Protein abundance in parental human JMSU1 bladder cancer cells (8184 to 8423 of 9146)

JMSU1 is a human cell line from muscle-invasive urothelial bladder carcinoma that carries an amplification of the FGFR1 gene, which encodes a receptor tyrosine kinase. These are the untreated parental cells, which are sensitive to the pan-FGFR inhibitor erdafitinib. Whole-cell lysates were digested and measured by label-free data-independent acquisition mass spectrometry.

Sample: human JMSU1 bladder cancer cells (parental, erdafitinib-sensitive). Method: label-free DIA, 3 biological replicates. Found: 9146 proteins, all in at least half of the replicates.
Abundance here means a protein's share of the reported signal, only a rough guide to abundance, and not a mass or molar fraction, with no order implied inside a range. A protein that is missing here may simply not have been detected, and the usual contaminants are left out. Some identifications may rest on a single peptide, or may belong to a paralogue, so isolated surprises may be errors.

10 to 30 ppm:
• ABHD2
• ADARB1
• ADPRH
• AFMID
• ANAPC13
• ANK1
• ANKRD63
• BAIAP2L2
• BCL2L12
• BTF3L4
• C19orf44
• C19orf53
• CCNQ
• CGREF1
• CLDN3
• CLU
• CNNM2
• CNTN1
• CREB3L2
• CRPPA
• DTNA
• EEF2KMT
• ELOF1
• EP400P1
• EPB41L1
• FAM53C
• FASTKD1
• FCSK
• FIS1
• FRAS1
• GLIPR2
• GPN2
• HAUS7
• HDGFL3
• IFI27L2
• IL32
• ING1
• IQCE
• JTB
• KCTD17
• KLHL2
• LARGE2
• LRR1
• MAN2C1
• MAP4K2
• MAT1A
• MCC
• MMADHC
• MPV17L2
• MRFAP1
• MT-CO3
• NAT9
• NDUFB3
• PABPC4L
• PDGFRB
• PLEKHH3
• PNMA1
• POLD4
• POMP
• PRKCQ
• PRMT6
• PRXL2C
• PUS10
• PXK
• RGN
• RPUSD1
• SCD5
• SECTM1
• SLC25A43
• SLC35F5
• SLITRK5
• SMIM26
• SPP1
• ST7
• STK39
• STOML1
• TAF1B
• TMEM126B
• TXNDC16
• UBE2B
• UBXN8
• ZBTB4
• ZBTB48
• ZNF555
• ZNF770

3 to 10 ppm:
• AARD
• ABCC10
• ACOX3
• ADAM11
• ADCY6
• AFF3
• AIRIM
• APEX2
• APOBEC3F
• ARAP2
• ARHGAP22
• ARSG
• ATL1
• BACE2
• BCAS4
• BORA
• BRI3
• C11orf24
• C2orf42
• C5orf34
• CABYR
• CASTOR1
• CBLB
• CCDC28B
• CCND3
• CD276
• CD74
• CELSR2
• CENPV
• CHST12
• CHST7
• CISD3
• CKS2
• CLMP
• CNOT8
• COX6C
• CPEB1
• DENND3
• DMD
• DOP1A
• DR1
• EAPP
• ENTPD5
• EVI2A
• FABP6
• FAM118B
• FAM135A
• FBRSL1
• FIRRM
• GLI2
• GMCL1
• GPAM
• GUCD1
• H2BC18/H2BC9
• HLA-DPA1
• HMGN3
• INAFM2
• INTS6L
• KDELR1
• KIF27
• KYAT1
• LPXN
• LRATD2
• LRIG2
• MACIR
• MAF1
• MAP3K1
• MAP3K15
• MCEE
• METTL15
• METTL25B
• MIDN
• MRPL35
• MRPS14
• MRPS33
• MTFR1L
• MYNN
• NR1D2
• NR2C2AP
• NRSN2
• PAX6
• PCYOX1L
• PDP2
• PEX7
• PKNOX1
• PMAIP1
• PODXL2
• POP5
• PPARD
• PPDPF
• PPP2R5B
• PTDSS2
• PTP4A1
• PTTG1IP
• R3HDM4
• RBM4B
• RIC1
• RIN2
• RNF166
• ROGDI
• RPS26
• RTN4R
• SEC61G
• SEMA3A
• SENP8
• SEPTIN6
• SESN1
• SKA2
• SLC12A9
• SLC25A28
• SLC2A6
• SLC4A8
• SLC8A1
• SMIM8
• SMO
• SNN
• SNRNP48
• SNTA1
• SSBP2
• TAF4B
• TBC1D8
• TDG
• THAP1
• THUMPD2
• TJP3
• TLNRD1
• TMEM129
• TMEM165
• TMEM219
• TMEM53
• TMEM69
• TNFRSF10D
• TOM1L2
• TOMM20
• TPK1
• TRAF4
• TRIM13
• TRMT61A
• TSSC4
• TTC3
• UBE2J2
• VAMP4
• VASN
• ZBTB41
• ZFYVE27
• ZNF133
• ZNF146
• ZNF562
• ZNF594
• ZNF618
• ZNF652
• ZNF670
• ZNF696
• ZNF845
• ZSCAN18